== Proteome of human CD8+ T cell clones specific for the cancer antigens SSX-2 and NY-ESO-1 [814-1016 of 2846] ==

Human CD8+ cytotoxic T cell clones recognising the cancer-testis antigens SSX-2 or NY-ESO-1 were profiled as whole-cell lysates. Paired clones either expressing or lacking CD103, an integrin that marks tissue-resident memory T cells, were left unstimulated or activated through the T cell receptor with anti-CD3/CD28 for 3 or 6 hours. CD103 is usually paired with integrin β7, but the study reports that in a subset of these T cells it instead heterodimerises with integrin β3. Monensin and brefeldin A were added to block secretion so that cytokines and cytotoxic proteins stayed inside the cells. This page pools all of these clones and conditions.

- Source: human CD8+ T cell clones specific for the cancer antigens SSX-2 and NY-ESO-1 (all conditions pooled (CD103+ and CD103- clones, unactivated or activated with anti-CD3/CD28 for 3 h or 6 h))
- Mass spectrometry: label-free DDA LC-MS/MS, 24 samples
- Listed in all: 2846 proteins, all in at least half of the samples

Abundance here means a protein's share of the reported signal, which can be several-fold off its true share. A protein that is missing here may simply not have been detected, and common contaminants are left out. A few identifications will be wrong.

{"Symbol": "ENO2", "Protein name": "Gamma-enolase", "Abundance (%)": 0.017}
{"Symbol": "EIF2S1", "Protein name": "Eukaryotic translation initiation factor 2 subunit 1", "Abundance (%)": 0.017}
{"Symbol": "RAB5C", "Protein name": "Ras-related protein Rab-5C", "Abundance (%)": 0.017}
{"Symbol": "DDX5", "Protein name": "Probable ATP-dependent RNA helicase DDX5", "Abundance (%)": 0.017}
{"Symbol": "FAH", "Protein name": "Fumarylacetoacetase", "Abundance (%)": 0.017}
{"Symbol": "SEC22B", "Protein name": "Vesicle-trafficking protein SEC22b", "Abundance (%)": 0.017}
{"Symbol": "SF3A3", "Protein name": "Splicing factor 3A subunit 3", "Abundance (%)": 0.017}
{"Symbol": "HCFC1", "Protein name": "Host cell factor 1", "Abundance (%)": 0.017}
{"Symbol": "TMX1", "Protein name": "Thioredoxin-related transmembrane protein 1", "Abundance (%)": 0.017}
{"Symbol": "CTSW", "Protein name": "Cathepsin W", "Abundance (%)": 0.017}
{"Symbol": "DNAJC8", "Protein name": "DnaJ homolog subfamily C member 8", "Abundance (%)": 0.017}
{"Symbol": "EIF3I", "Protein name": "Eukaryotic translation initiation factor 3 subunit I", "Abundance (%)": 0.017}
{"Symbol": "ESYT2", "Protein name": "Extended synaptotagmin-2", "Abundance (%)": 0.017}
{"Symbol": "CASP1", "Protein name": "Caspase-1", "Abundance (%)": 0.017}
{"Symbol": "RAB27A/RAB27B", "Protein name": "Ras-related protein Rab-27A", "Abundance (%)": 0.017}
{"Symbol": "ELOC", "Protein name": "Elongin-C", "Abundance (%)": 0.017}
{"Symbol": "PRPF8", "Protein name": "Pre-mRNA-processing-splicing factor 8", "Abundance (%)": 0.017}
{"Symbol": "SH3KBP1", "Protein name": "SH3 domain-containing kinase-binding protein 1", "Abundance (%)": 0.017}
{"Symbol": "SNRPD2", "Protein name": "Small nuclear ribonucleoprotein Sm D2", "Abundance (%)": 0.017}
{"Symbol": "RASAL3", "Protein name": "RAS protein activator like-3", "Abundance (%)": 0.017}
{"Symbol": "RPS18", "Protein name": "Small ribosomal subunit protein uS13", "Abundance (%)": 0.016}
{"Symbol": "BCAT2", "Protein name": "Branched-chain-amino-acid aminotransferase, mitochondrial", "Abundance (%)": 0.016}
{"Symbol": "PDAP1", "Protein name": "28 kDa heat- and acid-stable phosphoprotein", "Abundance (%)": 0.016}
{"Symbol": "STT3B", "Protein name": "Dolichyl-diphosphooligosaccharide--protein glycosyltransferase subunit STT3B", "Abundance (%)": 0.016}
{"Symbol": "NECAP2", "Protein name": "Adaptin ear-binding coat-associated protein 2", "Abundance (%)": 0.016}
{"Symbol": "NAMPT", "Protein name": "Nicotinamide phosphoribosyltransferase", "Abundance (%)": 0.016}
{"Symbol": "PAFAH1B2", "Protein name": "Platelet-activating factor acetylhydrolase IB subunit alpha2", "Abundance (%)": 0.016}
{"Symbol": "RAB10", "Protein name": "Ras-related protein Rab-10", "Abundance (%)": 0.016}
{"Symbol": "ATP6V1B2/ATP6V1B1", "Protein name": "V-type proton ATPase subunit B, brain isoform", "Abundance (%)": 0.016}
{"Symbol": "PIK3R1/PIK3R2", "Protein name": "Phosphatidylinositol 3-kinase regulatory subunit alpha", "Abundance (%)": 0.016}
{"Symbol": "DCTN2", "Protein name": "Dynactin subunit 2", "Abundance (%)": 0.016}
{"Symbol": "CSE1L", "Protein name": "Exportin-2", "Abundance (%)": 0.016}
{"Symbol": "DKC1", "Protein name": "H/ACA ribonucleoprotein complex subunit DKC1", "Abundance (%)": 0.016}
{"Symbol": "PPP5C", "Protein name": "Serine/threonine-protein phosphatase 5", "Abundance (%)": 0.016}
{"Symbol": "TSN", "Protein name": "Translin", "Abundance (%)": 0.016}
{"Symbol": "MTDH", "Protein name": "Protein LYRIC", "Abundance (%)": 0.016}
{"Symbol": "WASF2", "Protein name": "Actin-binding protein WASF2", "Abundance (%)": 0.016}
{"Symbol": "RPL27A", "Protein name": "Large ribosomal subunit protein uL15", "Abundance (%)": 0.016}
{"Symbol": "CDS2", "Protein name": "Phosphatidate cytidylyltransferase 2", "Abundance (%)": 0.016}
{"Symbol": "RAB35", "Protein name": "Ras-related protein Rab-35", "Abundance (%)": 0.016}
{"Symbol": "MAPRE1/MAPRE3", "Protein name": "Microtubule-associated protein RP/EB family member 1", "Abundance (%)": 0.016}
{"Symbol": "ACAP1", "Protein name": "Arf-GAP with coiled-coil, ANK repeat and PH domain-containing protein 1", "Abundance (%)": 0.016}
{"Symbol": "GGCT", "Protein name": "Gamma-glutamylcyclotransferase", "Abundance (%)": 0.016}
{"Symbol": "ATL3/ATL2", "Protein name": "Atlastin-3", "Abundance (%)": 0.016}
{"Symbol": "FASN", "Protein name": "Fatty acid synthase", "Abundance (%)": 0.016}
{"Symbol": "TMX3", "Protein name": "Protein disulfide-isomerase TMX3", "Abundance (%)": 0.016}
{"Symbol": "CTSS", "Protein name": "Cathepsin S", "Abundance (%)": 0.016}
{"Symbol": "DDX3X", "Protein name": "ATP-dependent RNA helicase DDX3X", "Abundance (%)": 0.016}
{"Symbol": "PLP2", "Protein name": "Proteolipid protein 2", "Abundance (%)": 0.016}
{"Symbol": "SRI", "Protein name": "Sorcin", "Abundance (%)": 0.016}
{"Symbol": "PRKCB", "Protein name": "Protein kinase C beta type", "Abundance (%)": 0.016}
{"Symbol": "UBQLN1", "Protein name": "Ubiquilin-1", "Abundance (%)": 0.016}
{"Symbol": "RPS12", "Protein name": "Small ribosomal subunit protein eS12", "Abundance (%)": 0.016}
{"Symbol": "RELA", "Protein name": "Transcription factor p65", "Abundance (%)": 0.016}
{"Symbol": "RPS6KA3/RPS6KA6/MAST4", "Protein name": "Ribosomal protein S6 kinase alpha-3", "Abundance (%)": 0.015}
{"Symbol": "TBCB", "Protein name": "Tubulin-folding cofactor B", "Abundance (%)": 0.015}
{"Symbol": "DST", "Protein name": "Dystonin", "Abundance (%)": 0.015}
{"Symbol": "CIRBP", "Protein name": "Cold-inducible RNA-binding protein", "Abundance (%)": 0.015}
{"Symbol": "CPSF6", "Protein name": "Cleavage and polyadenylation specificity factor subunit 6", "Abundance (%)": 0.015}
{"Symbol": "HNRNPH3", "Protein name": "Heterogeneous nuclear ribonucleoprotein H3", "Abundance (%)": 0.015}
{"Symbol": "RPA3", "Protein name": "Replication protein A 14 kDa subunit", "Abundance (%)": 0.015}
{"Symbol": "AHSA1", "Protein name": "Activator of 90 kDa heat shock protein ATPase homolog 1", "Abundance (%)": 0.015}
{"Symbol": "NMT1", "Protein name": "Glycylpeptide N-tetradecanoyltransferase 1", "Abundance (%)": 0.015}
{"Symbol": "SDF2L1", "Protein name": "Stromal cell-derived factor 2-like protein 1", "Abundance (%)": 0.015}
{"Symbol": "RNPS1", "Protein name": "RNA-binding protein with serine-rich domain 1", "Abundance (%)": 0.015}
{"Symbol": "ATP1B3", "Protein name": "Sodium/potassium-transporting ATPase subunit beta-3", "Abundance (%)": 0.015}
{"Symbol": "MAT2A", "Protein name": "S-adenosylmethionine synthase isoform type-2", "Abundance (%)": 0.015}
{"Symbol": "EIF6", "Protein name": "Eukaryotic translation initiation factor 6", "Abundance (%)": 0.015}
{"Symbol": "SMAP", "Protein name": "Small acidic protein", "Abundance (%)": 0.015}
{"Symbol": "TXNRD1", "Protein name": "Thioredoxin reductase 1, cytoplasmic", "Abundance (%)": 0.015}
{"Symbol": "ITGB1", "Protein name": "Integrin beta-1", "Abundance (%)": 0.015}
{"Symbol": "PPIF/PPIE", "Protein name": "Peptidyl-prolyl cis-trans isomerase F, mitochondrial", "Abundance (%)": 0.015}
{"Symbol": "EIF3L", "Protein name": "Eukaryotic translation initiation factor 3 subunit L", "Abundance (%)": 0.015}
{"Symbol": "LNPEP", "Protein name": "Leucyl-cystinyl aminopeptidase", "Abundance (%)": 0.015}
{"Symbol": "PREX1", "Protein name": "Phosphatidylinositol 3,4,5-trisphosphate-dependent Rac exchanger 1 protein", "Abundance (%)": 0.015}
{"Symbol": "RBM14", "Protein name": "RNA-binding protein 14", "Abundance (%)": 0.015}
{"Symbol": "CENPF", "Protein name": "Centromere protein F", "Abundance (%)": 0.015}
{"Symbol": "MPST", "Protein name": "3-mercaptopyruvate sulfurtransferase", "Abundance (%)": 0.015}
{"Symbol": "IFITM3", "Protein name": "Interferon-induced transmembrane protein 3", "Abundance (%)": 0.015}
{"Symbol": "NUP210", "Protein name": "Nuclear pore membrane glycoprotein 210", "Abundance (%)": 0.015}
{"Symbol": "USO1", "Protein name": "General vesicular transport factor p115", "Abundance (%)": 0.015}
{"Symbol": "PPP1R12A", "Protein name": "Protein phosphatase 1 regulatory subunit 12A", "Abundance (%)": 0.015}
{"Symbol": "CD247", "Protein name": "T-cell surface glycoprotein CD3 zeta chain", "Abundance (%)": 0.015}
{"Symbol": "EML4", "Protein name": "Echinoderm microtubule-associated protein-like 4", "Abundance (%)": 0.015}
{"Symbol": "GBP1", "Protein name": "Guanylate-binding protein 1", "Abundance (%)": 0.015}
{"Symbol": "ANKRD44/ANKRD28", "Protein name": "Serine/threonine-protein phosphatase 6 regulatory ankyrin repeat subunit B", "Abundance (%)": 0.015}
{"Symbol": "DDX19B/DDX19A", "Protein name": "ATP-dependent RNA helicase DDX19B", "Abundance (%)": 0.015}
{"Symbol": "ATP5IF1", "Protein name": "ATPase inhibitor, mitochondrial", "Abundance (%)": 0.015}
{"Symbol": "RPL38", "Protein name": "Large ribosomal subunit protein eL38", "Abundance (%)": 0.015}
{"Symbol": "GALK1", "Protein name": "Galactokinase", "Abundance (%)": 0.015}
{"Symbol": "MESD", "Protein name": "LRP chaperone MESD", "Abundance (%)": 0.015}
{"Symbol": "DLAT", "Protein name": "Dihydrolipoyllysine-residue acetyltransferase component of pyruvate dehydrogenase complex, mitochondrial", "Abundance (%)": 0.015}
{"Symbol": "PSMD12", "Protein name": "26S proteasome non-ATPase regulatory subunit 12", "Abundance (%)": 0.015}
{"Symbol": "FDXR", "Protein name": "NADPH:adrenodoxin oxidoreductase, mitochondrial", "Abundance (%)": 0.014}
{"Symbol": "PSMD11", "Protein name": "26S proteasome non-ATPase regulatory subunit 11", "Abundance (%)": 0.014}
{"Symbol": "DNAJA2", "Protein name": "DnaJ homolog subfamily A member 2", "Abundance (%)": 0.014}
{"Symbol": "SLC3A2", "Protein name": "Amino acid transporter heavy chain SLC3A2", "Abundance (%)": 0.014}
{"Symbol": "YWHAH", "Protein name": "14-3-3 protein eta", "Abundance (%)": 0.014}
{"Symbol": "PICALM/SNAP91", "Protein name": "Phosphatidylinositol-binding clathrin assembly protein", "Abundance (%)": 0.014}
{"Symbol": "OXSR1", "Protein name": "Serine/threonine-protein kinase OSR1", "Abundance (%)": 0.014}
{"Symbol": "PPP6C", "Protein name": "Serine/threonine-protein phosphatase 6 catalytic subunit", "Abundance (%)": 0.014}
{"Symbol": "SARNP", "Protein name": "SAP domain-containing ribonucleoprotein", "Abundance (%)": 0.014}
{"Symbol": "SRP72", "Protein name": "Signal recognition particle subunit SRP72", "Abundance (%)": 0.014}
{"Symbol": "SNRPD3", "Protein name": "Small nuclear ribonucleoprotein Sm D3", "Abundance (%)": 0.014}
{"Symbol": "XRN2", "Protein name": "5'-3' exoribonuclease 2", "Abundance (%)": 0.014}
{"Symbol": "TSPO", "Protein name": "Translocator protein", "Abundance (%)": 0.014}
{"Symbol": "PDXK", "Protein name": "Pyridoxal kinase", "Abundance (%)": 0.014}
{"Symbol": "ELMO1", "Protein name": "Engulfment and cell motility protein 1", "Abundance (%)": 0.014}
{"Symbol": "ATP1B1", "Protein name": "Sodium/potassium-transporting ATPase subunit beta-1", "Abundance (%)": 0.014}
{"Symbol": "NOP56", "Protein name": "Nucleolar protein 56", "Abundance (%)": 0.014}
{"Symbol": "UBA3", "Protein name": "NEDD8-activating enzyme E1 catalytic subunit", "Abundance (%)": 0.014}
{"Symbol": "KDELR2/KDELR3", "Protein name": "ER lumen protein-retaining receptor 2", "Abundance (%)": 0.014}
{"Symbol": "IARS1", "Protein name": "Isoleucine--tRNA ligase, cytoplasmic", "Abundance (%)": 0.014}
{"Symbol": "PYCARD", "Protein name": "Apoptosis-associated speck-like protein containing a CARD", "Abundance (%)": 0.014}
{"Symbol": "EIF3K", "Protein name": "Eukaryotic translation initiation factor 3 subunit K", "Abundance (%)": 0.014}
{"Symbol": "GFUS", "Protein name": "GDP-L-fucose synthase", "Abundance (%)": 0.014}
{"Symbol": "UBLCP1", "Protein name": "Ubiquitin-like domain-containing CTD phosphatase 1", "Abundance (%)": 0.014}
{"Symbol": "ZMPSTE24", "Protein name": "CAAX prenyl protease 1 homolog", "Abundance (%)": 0.014}
{"Symbol": "RPL13A/RPL13AP3", "Protein name": "Large ribosomal subunit protein uL13", "Abundance (%)": 0.014}
{"Symbol": "TMSB4X", "Protein name": "Thymosin beta-4", "Abundance (%)": 0.014}
{"Symbol": "RTCA", "Protein name": "RNA 3'-terminal phosphate cyclase", "Abundance (%)": 0.014}
{"Symbol": "ADSS2", "Protein name": "Adenylosuccinate synthetase isozyme 2", "Abundance (%)": 0.014}
{"Symbol": "NDUFA11", "Protein name": "NADH dehydrogenase [ubiquinone] 1 alpha subcomplex subunit 11", "Abundance (%)": 0.014}
{"Symbol": "NDUFA10", "Protein name": "NADH dehydrogenase [ubiquinone] 1 alpha subcomplex subunit 10, mitochondrial", "Abundance (%)": 0.014}
{"Symbol": "SEC31A/SEC31B", "Protein name": "Protein transport protein Sec31A", "Abundance (%)": 0.014}
{"Symbol": "LYPLA1", "Protein name": "Acyl-protein thioesterase 1", "Abundance (%)": 0.014}
{"Symbol": "MARS1", "Protein name": "Methionine--tRNA ligase, cytoplasmic", "Abundance (%)": 0.014}
{"Symbol": "TBC1D10C", "Protein name": "Carabin", "Abundance (%)": 0.014}
{"Symbol": "NUMA1", "Protein name": "Nuclear mitotic apparatus protein 1", "Abundance (%)": 0.014}
{"Symbol": "STT3A", "Protein name": "Dolichyl-diphosphooligosaccharide--protein glycosyltransferase subunit STT3A", "Abundance (%)": 0.014}
{"Symbol": "RBPJ", "Protein name": "Recombining binding protein suppressor of hairless", "Abundance (%)": 0.014}
{"Symbol": "RCC1", "Protein name": "Regulator of chromosome condensation", "Abundance (%)": 0.014}
{"Symbol": "SRSF7", "Protein name": "Serine/arginine-rich splicing factor 7", "Abundance (%)": 0.014}
{"Symbol": "IDH3A", "Protein name": "Isocitrate dehydrogenase [NAD] subunit alpha, mitochondrial", "Abundance (%)": 0.014}
{"Symbol": "EEF1D", "Protein name": "Elongation factor 1-delta", "Abundance (%)": 0.014}
{"Symbol": "PYHIN1", "Protein name": "Pyrin and HIN domain-containing protein 1", "Abundance (%)": 0.014}
{"Symbol": "PABPN1", "Protein name": "Polyadenylate-binding protein 2", "Abundance (%)": 0.014}
{"Symbol": "EFHD2/EFHD1", "Protein name": "EF-hand domain-containing protein D2", "Abundance (%)": 0.014}
{"Symbol": "RER1", "Protein name": "Protein RER1", "Abundance (%)": 0.014}
{"Symbol": "AKR7A2/AKR7L", "Protein name": "Aflatoxin B1 aldehyde reductase member 2", "Abundance (%)": 0.014}
{"Symbol": "CMAS", "Protein name": "N-acylneuraminate cytidylyltransferase", "Abundance (%)": 0.013}
{"Symbol": "LRRFIP1/LRRFIP2", "Protein name": "Leucine-rich repeat flightless-interacting protein 1", "Abundance (%)": 0.013}
{"Symbol": "ABCE1", "Protein name": "ATP-binding cassette sub-family E member 1", "Abundance (%)": 0.013}
{"Symbol": "RPL30", "Protein name": "Large ribosomal subunit protein eL30", "Abundance (%)": 0.013}
{"Symbol": "ADRM1", "Protein name": "Proteasomal ubiquitin receptor ADRM1", "Abundance (%)": 0.013}
{"Symbol": "RPS27", "Protein name": "Small ribosomal subunit protein eS27", "Abundance (%)": 0.013}
{"Symbol": "MAP2K2", "Protein name": "Dual specificity mitogen-activated protein kinase kinase 2", "Abundance (%)": 0.013}
{"Symbol": "SEC61B", "Protein name": "Protein transport protein Sec61 subunit beta", "Abundance (%)": 0.013}
{"Symbol": "SKP1", "Protein name": "S-phase kinase-associated protein 1", "Abundance (%)": 0.013}
{"Symbol": "SEC24C", "Protein name": "Protein transport protein Sec24C", "Abundance (%)": 0.013}
{"Symbol": "STXBP2", "Protein name": "Syntaxin-binding protein 2", "Abundance (%)": 0.013}
{"Symbol": "IDH1", "Protein name": "Isocitrate dehydrogenase [NADP] cytoplasmic", "Abundance (%)": 0.013}
{"Symbol": "VPS29", "Protein name": "Vacuolar protein sorting-associated protein 29", "Abundance (%)": 0.013}
{"Symbol": "PIK3CD/PIK3CB", "Protein name": "Phosphatidylinositol 4,5-bisphosphate 3-kinase catalytic subunit delta isoform", "Abundance (%)": 0.013}
{"Symbol": "PDCD6IP", "Protein name": "Programmed cell death 6-interacting protein", "Abundance (%)": 0.013}
{"Symbol": "AP1M1", "Protein name": "AP-1 complex subunit mu-1", "Abundance (%)": 0.013}
{"Symbol": "PRCP", "Protein name": "Lysosomal Pro-X carboxypeptidase", "Abundance (%)": 0.013}
{"Symbol": "PPP1CB", "Protein name": "Serine/threonine-protein phosphatase PP1-beta catalytic subunit", "Abundance (%)": 0.013}
{"Symbol": "CRYZ", "Protein name": "Quinone oxidoreductase", "Abundance (%)": 0.013}
{"Symbol": "FBXO6", "Protein name": "F-box only protein 6", "Abundance (%)": 0.013}
{"Symbol": "BCKDHA", "Protein name": "2-oxoisovalerate dehydrogenase subunit alpha, mitochondrial", "Abundance (%)": 0.013}
{"Symbol": "NUTF2", "Protein name": "Nuclear transport factor 2", "Abundance (%)": 0.013}
{"Symbol": "CTBS", "Protein name": "Di-N-acetylchitobiase", "Abundance (%)": 0.013}
{"Symbol": "GORASP2/GORASP1", "Protein name": "Golgi reassembly-stacking protein 2", "Abundance (%)": 0.013}
{"Symbol": "MYO1F", "Protein name": "Unconventional myosin-If", "Abundance (%)": 0.013}
{"Symbol": "MAPK14/MAPK13", "Protein name": "Mitogen-activated protein kinase 14", "Abundance (%)": 0.013}
{"Symbol": "LONP1", "Protein name": "Lon protease homolog, mitochondrial", "Abundance (%)": 0.013}
{"Symbol": "TIAL1", "Protein name": "Nucleolysin TIAR", "Abundance (%)": 0.013}
{"Symbol": "MBOAT7", "Protein name": "Membrane-bound acylglycerophosphatidylinositol O-acyltransferase MBOAT7", "Abundance (%)": 0.013}
{"Symbol": "UBE2I", "Protein name": "SUMO-conjugating enzyme UBC9", "Abundance (%)": 0.013}
{"Symbol": "ACAT2", "Protein name": "Acetyl-CoA acetyltransferase, cytosolic", "Abundance (%)": 0.013}
{"Symbol": "RPS11", "Protein name": "Small ribosomal subunit protein uS17", "Abundance (%)": 0.013}
{"Symbol": "RPL37A/RPL37AP8", "Protein name": "Large ribosomal subunit protein eL43", "Abundance (%)": 0.013}
{"Symbol": "DDB2", "Protein name": "DNA damage-binding protein 2", "Abundance (%)": 0.013}
{"Symbol": "THEMIS", "Protein name": "Protein THEMIS", "Abundance (%)": 0.013}
{"Symbol": "RRBP1", "Protein name": "Ribosome-binding protein 1", "Abundance (%)": 0.013}
{"Symbol": "MTA2/MTA3", "Protein name": "Metastasis-associated protein MTA2", "Abundance (%)": 0.013}
{"Symbol": "GTF2I", "Protein name": "General transcription factor II-I", "Abundance (%)": 0.013}
{"Symbol": "TNPO1", "Protein name": "Transportin-1", "Abundance (%)": 0.013}
{"Symbol": "SF3B2", "Protein name": "Splicing factor 3B subunit 2", "Abundance (%)": 0.013}
{"Symbol": "IPO5", "Protein name": "Importin-5", "Abundance (%)": 0.013}
{"Symbol": "JPT1", "Protein name": "Jupiter microtubule associated homolog 1", "Abundance (%)": 0.013}
{"Symbol": "DLG5", "Protein name": "Disks large homolog 5", "Abundance (%)": 0.013}
{"Symbol": "MAP2K1", "Protein name": "Dual specificity mitogen-activated protein kinase kinase 1", "Abundance (%)": 0.013}
{"Symbol": "AARS1", "Protein name": "Alanine--tRNA ligase, cytoplasmic", "Abundance (%)": 0.013}
{"Symbol": "MAGT1", "Protein name": "Dolichyl-diphosphooligosaccharide--protein glycosyltransferase subunit MAGT1", "Abundance (%)": 0.013}
{"Symbol": "RCC2", "Protein name": "Protein RCC2", "Abundance (%)": 0.013}
{"Symbol": "PDCD6", "Protein name": "Programmed cell death protein 6", "Abundance (%)": 0.013}
{"Symbol": "NT5DC1", "Protein name": "5'-nucleotidase domain-containing protein 1", "Abundance (%)": 0.013}
{"Symbol": "CYC1", "Protein name": "Cytochrome c1, heme protein, mitochondrial", "Abundance (%)": 0.013}
{"Symbol": "HSD17B4", "Protein name": "Peroxisomal multifunctional enzyme type 2", "Abundance (%)": 0.013}
{"Symbol": "PRKAR2A/PRKAR2B", "Protein name": "cAMP-dependent protein kinase type II-alpha regulatory subunit", "Abundance (%)": 0.012}
{"Symbol": "STOML2", "Protein name": "Stomatin-like protein 2, mitochondrial", "Abundance (%)": 0.012}
{"Symbol": "ARSA", "Protein name": "Arylsulfatase A", "Abundance (%)": 0.012}
{"Symbol": "ITPA", "Protein name": "Inosine triphosphate pyrophosphatase", "Abundance (%)": 0.012}
{"Symbol": "GART", "Protein name": "Trifunctional purine biosynthetic protein adenosine-3", "Abundance (%)": 0.012}
{"Symbol": "RPL35", "Protein name": "Large ribosomal subunit protein uL29", "Abundance (%)": 0.012}
{"Symbol": "TXNDC5", "Protein name": "Thioredoxin domain-containing protein 5", "Abundance (%)": 0.012}
{"Symbol": "SMARCC2", "Protein name": "SWI/SNF complex subunit SMARCC2", "Abundance (%)": 0.012}
{"Symbol": "PPP6R1", "Protein name": "Serine/threonine-protein phosphatase 6 regulatory subunit 1", "Abundance (%)": 0.012}
{"Symbol": "ACTR1B", "Protein name": "Beta-centractin", "Abundance (%)": 0.012}
{"Symbol": "FARSA", "Protein name": "Phenylalanine--tRNA ligase alpha subunit", "Abundance (%)": 0.012}
{"Symbol": "APOBEC3G", "Protein name": "DNA dC->dU-editing enzyme APOBEC-3G", "Abundance (%)": 0.012}